CBL3 – Calcineurin B-like protein 3, Arabidopsis thaliana

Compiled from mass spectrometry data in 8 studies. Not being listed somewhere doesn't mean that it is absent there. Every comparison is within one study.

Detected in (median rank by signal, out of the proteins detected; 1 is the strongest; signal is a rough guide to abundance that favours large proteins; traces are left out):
root — #2100 of 7600 (3 studies, 1500 to 2700)
seedling — #3000 of 5200 (2 studies, 2400 to 3500)
seed — #3700 of 7800 (1 study)
whole plant — #7100 of 10000 (1 study)

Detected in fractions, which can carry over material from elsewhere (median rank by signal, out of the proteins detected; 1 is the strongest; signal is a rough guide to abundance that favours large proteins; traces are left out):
root, plasma membrane — #800 of 4800 (1 study)

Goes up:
pNHP2 line vs wild type, in leaves of 28-day-old Arabidopsis thaliana plants: 1.7x (n=3)